**Staphylococcus aureus USA300 JE2: proteome of a fourth monensin-resistant mutant against the susceptible parent (1 to 186 of 745)**

Monensin is an ionophore feed additive that exchanges sodium and potassium for protons across membranes, and S. aureus can acquire reduced susceptibility to it. This mutant of USA300 JE2 was selected on monensin, and its whole-cell proteome was compared with the susceptible parent cultured in Mueller-Hinton broth.

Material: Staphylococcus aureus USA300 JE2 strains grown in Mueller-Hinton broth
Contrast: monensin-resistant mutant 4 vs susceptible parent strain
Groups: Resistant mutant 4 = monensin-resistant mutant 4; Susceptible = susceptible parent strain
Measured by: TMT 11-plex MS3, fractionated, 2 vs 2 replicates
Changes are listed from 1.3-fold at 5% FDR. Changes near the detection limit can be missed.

Of 1664 proteins compared, 341 were higher and 404 lower in “Resistant mutant 4” than in “Susceptible”.

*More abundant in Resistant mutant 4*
adh, Alcohol dehydrogenase [Q2G0G1] | 11x, 2/2 agree
tdcB, L-threonine dehydratase catabolic TdcB [Q2FYJ3] | 11x, 2/2 agree
SAOUHSC_00113, Aldehyde-alcohol dehydrogenase [Q2G1K9] | 9.7x, 2/2 agree
SAOUHSC_02820, ABC transporter domain-containing protein [Q2FVB4] | 9.7x, 2/2 agree
sbnA, N-(2-amino-2-carboxyethyl)-L-glutamate synthase [Q2G1N3] | 9.6x, 2/2 agree
sodM, Superoxide dismutase [Mn/Fe] 2 [Q2G261] | 8.6x, 2/2 agree
pflB, Formate acetyltransferase [Q2G1D8] | 8.3x, 2/2 agree
ald1, Alanine dehydrogenase 1 [Q2FYJ2] | 6.1x, 2/2 agree
purA, Adenylosuccinate synthetase [Q2G1S3] | 5.6x, 2/2 agree
SAOUHSC_00074, Periplasmic binding protein, putative [Q2G1N4] | 5.1x, 2/2 agree
SAOUHSC_02161, MHC class II analog protein [Q2FWW1] | 4.7x, 2/2 agree
sbnB, N-((2S)-2-amino-2-carboxyethyl)-L-glutamate dehydrogenase [Q2G1N2] | 4.7x, 2/2 agree
SAOUHSC_00818, Micrococcal nuclease [Q2G010] | 4.5x, 2/2 agree
ldh2, L-lactate dehydrogenase 2 [Q2G1Y5] | 4.1x, 2/2 agree
queH, Epoxyqueuosine reductase QueH [Q2FV28] | 4x, 2/2 agree
hly, Alpha-hemolysin [Q2G1X0] | 3.8x, 2/2 agree
cntA, Metal-staphylopine-binding protein CntA [Q2FVE7] | 3.6x, 2/2 agree
guaC, GMP reductase [Q2FYU4] | 3.4x, 2/2 agree
SAOUHSC_00294, Na+/proline symporter [Q2G161] | 3.4x, 2/2 agree
sspP, Staphopain A [Q2G2R8] | 3.4x, 2/2 agree
sbnE, L-2,3-diaminopropanoate--citrate ligase [Q2G1M9] | 3.3x, 2/2 agree
SAOUHSC_02769, D-histidine (S)-2-aminobutanoyltransferase CntL [Q2FVE5] | 3.3x, 2/2 agree
sarR, HTH-type transcriptional regulator SarR [Q9F0R1] | 3x, 2/2 agree
bioA, Adenosylmethionine-8-amino-7-oxononanoate aminotransferase [Q2FVJ6] | 2.9x, 2/2 agree
SAOUHSC_00191, Staphylococcal complement inhibitor [Q2G1D4] | 2.9x, 2/2 agree
sbnF, 2-[(L-alanin-3-ylcarbamoyl)methyl]-3-(2-aminoethylcarbamoyl)-2-hydroxypropanoate synthase [Q2G1M8] | 2.9x, 2/2 agree
SAOUHSC_02129, Staphostatin_A domain-containing protein [Q2G2R7] | 2.8x, 2/2 agree
SAOUHSC_00246, Drug transporter, putative [Q2G199] | 2.8x, 2/2 agree
queC, 7-cyano-7-deazaguanine synthase [Q2G1X6] | 2.7x, 2/2 agree
purH, Bifunctional purine biosynthesis protein PurH [Q2FZI6] | 2.7x, 2/2 agree
purK, N5-carboxyaminoimidazole ribonucleotide synthase [Q2FZJ4] | 2.6x, 2/2 agree
SAOUHSC_00658, Phosphoenolpyruvate--glycerone phosphotransferase [Q2G0E8] | 2.6x, 2/2 agree
pflA, Pyruvate formate-lyase-activating enzyme [Q2G1D7] | 2.6x, 2/2 agree
purE, N5-carboxyaminoimidazole ribonucleotide mutase [Q2FZJ5] | 2.6x, 2/2 agree
purL, Phosphoribosylformylglycinamidine synthase subunit PurL [Q2FZJ0] | 2.6x, 2/2 agree
purS, Phosphoribosylformylglycinamidine synthase subunit PurS [Q2FZJ2] | 2.6x, 2/2 agree
SAOUHSC_00555, Hydrolase, haloacid dehalogenase-like [Q2G0K5] | 2.5x, 2/2 agree
purQ, Phosphoribosylformylglycinamidine synthase subunit PurQ [Q2FZJ1] | 2.5x, 2/2 agree
SAOUHSC_00200, Membrane protein, putative [Q2G1C5] | 2.5x, 2/2 agree
SAOUHSC_00039, tRNA-dihydrouridine synthase [Q2G1R3] | 2.5x, 2/2 agree
msrB, Peptide methionine sulfoxide reductase MsrB [P0A088] | 2.5x, 2/2 agree
purF, Amidophosphoribosyltransferase [Q2FZI9] | 2.5x, 2/2 agree
purC, Phosphoribosylaminoimidazole-succinocarboxamide synthase [Q2FZJ3] | 2.5x, 2/2 agree
purN, Phosphoribosylglycinamide formyltransferase [Q2FZI7] | 2.5x, 2/2 agree
argF, Ornithine carbamoyltransferase [Q2FZB0] | 2.4x, 2/2 agree
SAOUHSC_00637, ABC transporter domain-containing protein [Q2G2L2] | 2.4x, 2/2 agree
trhO, tRNA uridine(34) hydroxylase [Q2FUS7] | 2.4x, 2/2 agree
SAOUHSC_00490, 7,8-dihydroneopterin aldolase [Q2G0Q6] | 2.4x, 2/2 agree
SAOUHSC_03041, Uncharacterized protein [Q2FUR2] | 2.4x, 2/2 agree
SAOUHSC_00158, PTS system MurNAc-GlcNAc-specific EIIBC component [Q2G1G5] | 2.3x, 2/2 agree
purM, Phosphoribosylformylglycinamidine cyclo-ligase [Q2FZI8] | 2.3x, 2/2 agree
SAOUHSC_00284, 5'-nucleotidase, lipoprotein e(P4) family [Q2G170] | 2.3x, 2/2 agree
ptsG, PTS system glucose-specific EIICBA component [Q2G1G8] | 2.3x, 2/2 agree
SAOUHSC_02276, MutS domain V protein [Q2FWL3] | 2.3x, 2/2 agree
fhs, Formate--tetrahydrofolate ligase [Q2G296] | 2.2x, 2/2 agree
prsA, Foldase protein PrsA [Q2G2S6] | 2.2x, 2/2 agree
SAOUHSC_02943, Citrate transporter, putative [Q2FV01] | 2.2x, 2/2 agree
SAOUHSC_00183, Membrane protein, putative [Q2G1E2] | 2.2x, 2/2 agree
arcA, Arginine deiminase [Q2FUX7] | 2.2x, 2/2 agree
pyrF, Orotidine 5'-phosphate decarboxylase [Q2FZ71] | 2.2x, 2/2 agree
purD, Phosphoribosylamine--glycine ligase [Q2FZI5] | 2.2x, 2/2 agree
SAOUHSC_02836, N-acetyltransferase domain-containing protein [Q2FV98] | 2.2x, 2/2 agree
ndk, Nucleoside diphosphate kinase [Q2FYG7] | 2.1x, 2/2 agree
rplT, Large ribosomal subunit protein bL20 [Q2FXQ1] | 2.1x, 2/2 agree
ribBA, Riboflavin biosynthesis protein RibBA [Q2FXG1] | 2.1x, 2/2 agree
SAOUHSC_02246, Fe/B12 periplasmic-binding domain-containing protein [Q2FWN6] | 2.1x, 2/2 agree
SAOUHSC_02648, L-lactate permease [Q2FVQ4] | 2.1x, 2/2 agree
SAOUHSC_02241, Uncharacterized leukocidin-like protein 1 [Q2FWP0] | 2.1x, 2/2 agree
SAOUHSC_00176, Maltodextrin-binding protein [Q2G1E9] | 2.1x, 2/2 agree
SAOUHSC_01979, HTH cro/C1-type domain-containing protein [Q2FX98] | 2x, 2/2 agree
SAOUHSC_00634, ABC transporter, substrate-binding protein, putative [Q2G2D8] | 2x, 2/2 agree
gpmA, 2,3-bisphosphoglycerate-dependent phosphoglycerate mutase [Q2FVK8] | 2x, 2/2 agree
SAOUHSC_00178, Maltose ABC transporter, permease protein [Q2G1E7] | 2x, 2/2 agree
tarK, Teichoic acid ribitol-phosphate polymerase TarK [Q2G1C2] | 2x, 2/2 agree
SAOUHSC_00437, Uncharacterized protein [Q2G0U0] | 2x, 2/2 agree
SAOUHSC_01794, Glyceraldehyde-3-phosphate dehydrogenase [Q2FXP2] | 2x, 2/2 agree
SAOUHSC_00417, Hydrolase_4 domain-containing protein [Q2G0V7] | 2x, 2/2 agree
arcC2, Carbamate kinase 2 [Q7X2S2] | 2x, 2/2 agree
purB, Adenylosuccinate lyase [Q2G2S0] | 2x, 2/2 agree
isdA, Iron-regulated surface determinant protein A [Q2FZE9] | 2x, 2/2 agree
pyrB, Aspartate carbamoyltransferase catalytic subunit [Q2FZ75] | 1.9x, 2/2 agree
SAOUHSC_00175, Multiple sugar-binding transport ATP-binding protein, putative [Q2G1F0] | 1.9x, 2/2 agree
bioB, Biotin synthase [Q2FVJ7] | 1.9x, 2/2 agree
SAOUHSC_01889, Riboflavin biosynthesis protein RibD [Q2FXF9] | 1.9x, 2/2 agree
mqo, Probable malate:quinone oxidoreductase [Q2FV16] | 1.9x, 2/2 agree
nnrD, ADP-dependent (S)-NAD(P)H-hydrate dehydratase [Q2G2P8] | 1.9x, 2/2 agree
SAOUHSC_01306, LSM domain protein [Q2FYW7] | 1.9x, 2/2 agree
mgrA, HTH-type transcriptional regulator MgrA [Q2G0B1] | 1.9x, 2/2 agree
SAOUHSC_01884, Proline dehydrogenase [Q2FXG3] | 1.9x, 2/2 agree
isdE, High-affinity heme uptake system protein IsdE [Q2FZE6] | 1.9x, 2/2 agree
carA, Carbamoyl-phosphate synthase small chain [Q2FZ73] | 1.9x, 2/2 agree
carB, Carbamoyl phosphate synthase large chain [Q2FZ72] | 1.9x, 2/2 agree
msrA2, Peptide methionine sulfoxide reductase MsrA 2 [P0A086] | 1.9x, 2/2 agree

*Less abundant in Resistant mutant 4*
SAOUHSC_01729, Uncharacterized protein [Q2FXV2] | 140x, 2/2 agree
SAOUHSC_02753, Membrane protein, putative [Q2FVG1] | 27x, 2/2 agree
SAOUHSC_02604, SDR family oxidoreductase [Q2FVT8] | 22x, 2/2 agree
SAOUHSC_01730, UPF0337 protein SAOUHSC_01730 [Q2FXV1] | 22x, 2/2 agree
SAOUHSC_02812, DUF2188 domain-containing protein [Q2G2L6] | 21x, 2/2 agree
asp23, Alkaline shock protein 23 [Q2FW66] | 19x, 2/2 agree
SAOUHSC_02443, Alkaline shock response membrane anchor protein AmaP [Q2FW64] | 17x, 2/2 agree
SAOUHSC_00356, PepSY domain-containing protein [Q2G105] | 16x, 2/2 agree
SAOUHSC_03028, DinB-like domain-containing protein [Q2FUS3] | 15x, 2/2 agree
SAOUHSC_02774, CMD domain-containing protein [Q2FVE0] | 13x, 2/2 agree
SAOUHSC_00619, AB hydrolase-1 domain-containing protein [Q2G0F0] | 12x, 2/2 agree
SAOUHSC_02994, DoxX family protein [Q2FUV7] | 12x, 2/2 agree
SAOUHSC_01024, Uncharacterized protein [Q2FZI0] | 11x, 2/2 agree
SAOUHSC_02387, NAD(P)-bd_dom domain-containing protein [Q2FWB1] | 11x, 2/2 agree
SAOUHSC_02936, Lactamase_B domain-containing protein [Q2FV07] | 11x, 2/2 agree
SAOUHSC_00736, Putative lipid kinase SAOUHSC_00736 [Q2G084] | 9.8x, 2/2 agree
SAOUHSC_02298, RNA polymerase sigma factor [Q2FWJ4] | 9.6x, 2/2 agree
crtM, 4,4'-diapophytoene synthase [Q2FV59] | 9.4x, 2/2 agree
clfA, Clumping factor A [Q2G015] | 9.1x, 2/2 agree
crtN, 4,4'-diapophytoene desaturase (4,4'-diaponeurosporene-forming) [Q2FV60] | 8.9x, 2/2 agree
SAOUHSC_02900, Uncharacterized hydrolase SAOUHSC_02900 [Q2FV39] | 8.7x, 2/2 agree
trpA, Tryptophan synthase alpha chain [Q2FYR3] | 8.3x, 2/2 agree
SAOUHSC_01919, DUF4352 domain-containing protein [Q2G2Y3] | 7.9x, 2/2 agree
SAOUHSC_00831, Organic hydroperoxide resistance protein-like [Q2G1T3] | 7.5x, 2/2 agree
SAOUHSC_00057, M20_dimer domain-containing protein [Q2G1P6] | 7.5x, 2/2 agree
ureC, Urease subunit alpha [Q2G2K5] | 7.5x, 2/2 agree
SAOUHSC_02754, ABC transporter, ATP-binding protein, putative [Q2FVG0] | 7.2x, 2/2 agree
crtP, 4,4'-diaponeurosporene oxygenase [Q2FV57] | 6.9x, 2/2 agree
SAOUHSC_01869, YtxH domain-containing protein [Q2FXH8] | 6.3x, 2/2 agree
SAOUHSC_01027, DUF697 domain-containing protein [Q2FZH7] | 6.3x, 2/2 agree
SAOUHSC_00961, Competence protein ComK [Q2FZN9] | 6.2x, 2/2 agree
SAOUHSC_00285, Putative hemin transport system permease protein HrtB [Q2G168] | 6x, 2/2 agree
SAOUHSC_02013, Uncharacterized protein SAOUHSC_02013 [P0A0K3] | 5.8x, 2/2 agree
SAOUHSC_00287, ABC transporter, ATP-binding protein, putative [Q2G167] | 5.7x, 2/2 agree
SAOUHSC_00844, Lipoprotein [Q2FZZ0] | 5.4x, 2/2 agree
ureG, Urease accessory protein UreG [Q2G273] | 5.2x, 2/2 agree
SAOUHSC_01366, Anthranilate synthase component I [Q2FYR9] | 5.2x, 2/2 agree
metN2, Methionine import ATP-binding protein MetN 2 [Q2FZZ2] | 5.1x, 2/2 agree
SAOUHSC_00134, Uncharacterized protein [Q2G1I8] | 5.1x, 2/2 agree
SAOUHSC_00128, Cap5O protein/UDP-N-acetyl-D-mannosaminuronic acid dehydrogenase [Q2G1J4] | 5.1x, 2/2 agree
asd, Aspartate-semialdehyde dehydrogenase [Q2FYP0] | 4.9x, 2/2 agree
SAOUHSC_00845, UPF0337 protein SAOUHSC_00845 [Q2FZY9] | 4.9x, 2/2 agree
SAOUHSC_02665, Putative_PNPOx domain-containing protein [Q2FVN7] | 4.9x, 2/2 agree
SAOUHSC_00569, APC family permease [Q2G0J4] | 4.8x, 2/2 agree
fnbA, Fibronectin-binding protein A [P14738] | 4.8x, 2/2 agree
SAOUHSC_02097, YihY/virulence factor BrkB family protein [Q2FX10] | 4.8x, 2/2 agree
ureE, Urease accessory protein UreE [Q2G2K8] | 4.7x, 2/2 agree
SAOUHSC_02138, Pectate_lyase_3 domain-containing protein [Q2FWY3] | 4.7x, 2/2 agree
pstS, Phosphate-binding protein PstS [Q2FYP6] | 4.6x, 2/2 agree
SAOUHSC_00197, Glutaryl-CoA dehydrogenase [Q2G1C8] | 4.6x, 2/2 agree
SAOUHSC_02849, Pyruvate oxidase, putative [Q2FV86] | 4.5x, 2/2 agree
SAOUHSC_00126, Capsular polysaccharide biosynthesis protein Cap8M [Q2G1J6] | 4.4x, 2/2 agree
ureF, Urease accessory protein UreF [Q2G2K7] | 4.4x, 2/2 agree
SAOUHSC_02908, Probable ketoamine kinase SAOUHSC_02908 [Q2FV31] | 4.4x, 2/2 agree
dapA, 4-hydroxy-tetrahydrodipicolinate synthase [Q9EZ12] | 4.2x, 2/2 agree
kdpB, Potassium-transporting ATPase ATP-binding subunit [Q2FWI0] | 3.9x, 2/2 agree
SAOUHSC_00924, ABC transmembrane type-1 domain-containing protein [Q2FZR6] | 3.9x, 2/2 agree
spoVG, Putative septation protein SpoVG [Q2G0S5] | 3.8x, 2/2 agree
trpC, Indole-3-glycerol phosphate synthase [Q2FYR6] | 3.7x, 2/2 agree
SAOUHSC_02744, Amino acid ABC transporter, ATP-binding protein, putative [Q2FVG8] | 3.7x, 2/2 agree
SAOUHSC_01319, Aspartokinase [Q2FYV5] | 3.6x, 2/2 agree
ureB, Urease subunit beta [Q2G2K6] | 3.6x, 2/2 agree
pxpA, 5-oxoprolinase subunit A [Q2FXX2] | 3.6x, 2/2 agree
SAOUHSC_01854, Maebl [Q2G245] | 3.6x, 2/2 agree
ilvC, Ketol-acid reductoisomerase (NADP(+)) [Q2FWK4] | 3.6x, 2/2 agree
metN1, Methionine import ATP-binding protein MetN 1 [Q2G0V2] | 3.6x, 2/2 agree
hisD, Histidinol dehydrogenase [Q2FUT8] | 3.6x, 2/2 agree
SAOUHSC_02402, Mannitol-specific phosphotransferase enzyme IIA component [Q2FW97] | 3.5x, 2/2 agree
SAOUHSC_00119, Capsular polysaccharide synthesis enzyme Cap8F [Q2G1K3] | 3.5x, 2/2 agree
kdpC, Potassium-transporting ATPase KdpC subunit [Q2FWI1] | 3.4x, 2/2 agree
nikA, Nickel-binding protein NikA [Q2G2P5] | 3.4x, 2/2 agree
SAOUHSC_00196, 6-phosphogluconate dehydrogenase, decarboxylating [Q2G1C9] | 3.4x, 2/2 agree
trpB, Tryptophan synthase beta chain [Q2FYR4] | 3.4x, 2/2 agree
SAOUHSC_02742, Amino acid transporter, putative [Q2FVH0] | 3.4x, 2/2 agree
SAOUHSC_02525, Efflux RND transporter permease subunit [Q2FVZ5] | 3.4x, 2/2 agree
kdpA, Potassium-transporting ATPase potassium-binding subunit [Q2FWH9] | 3.3x, 2/2 agree
SAOUHSC_02899, Amidohydro-rel domain-containing protein [Q2FV40] | 3.3x, 2/2 agree
SAOUHSC_00926, Oligopeptide ABC transporter, ATP-binding protein, putative [Q2FZR4] | 3.3x, 2/2 agree
asp3, Accessory Sec system protein Asp3 [Q2FUW5] | 3.3x, 2/2 agree
SAOUHSC_02282, Acetolactate synthase [Q2FWK6] | 3.3x, 2/2 agree
ilvD, Dihydroxy-acid dehydratase [Q2FWK7] | 3.3x, 2/2 agree
SAOUHSC_02374, Peptidase M20 domain-containing protein 2 [Q2FWC4] | 3.2x, 2/2 agree
clpL, ATP-dependent Clp protease ATP-binding subunit ClpL [Q2FV74] | 3.2x, 2/2 agree
SAOUHSC_00195, Acetoacetyl-CoA thiolase [Q2G1D0] | 3.2x, 2/2 agree
betA, Oxygen-dependent choline dehydrogenase [Q2FV11] | 3.2x, 2/2 agree
dapH, 2,3,4,5-tetrahydropyridine-2,6-dicarboxylate N-acetyltransferase [Q2FYN7] | 3.2x, 2/2 agree
SAOUHSC_02933, Betaine aldehyde dehydrogenase [Q2FV10] | 3.2x, 2/2 agree
SAOUHSC_00309, 3Beta_HSD domain-containing protein [Q2G146] | 3.1x, 2/2 agree
sraP, Serine-rich adhesin for platelets [Q2FUW1] | 3.1x, 2/2 agree
SAOUHSC_00116, Tyrosine-protein phosphatase [Q2G1K6] | 3.1x, 2/2 agree
SAOUHSC_02461, Transcriptional regulator, merR family, putative [Q2FW56] | 3.1x, 2/2 agree
SAOUHSC_01987, Glucosamine-6-phosphate isomerase [Q2FX90] | 3x, 2/2 agree
SAOUHSC_00792, Epimerase family protein SAOUHSC_00792 [Q2G035] | 3x, 2/2 agree

The RNA polymerase sigma factor of the stress regulon (sigma B) is strongly reduced, along with proteins it controls such as Asp23, AmaP and the carotenoid enzymes CrtM, CrtN and CrtP. Fermentative enzymes rise, including alcohol dehydrogenase, aldehyde-alcohol dehydrogenase, formate acetyltransferase and L-lactate dehydrogenase 2. Staphyloferrin B synthesis enzymes and secreted virulence factors such as alpha-hemolysin and staphopain A are also higher.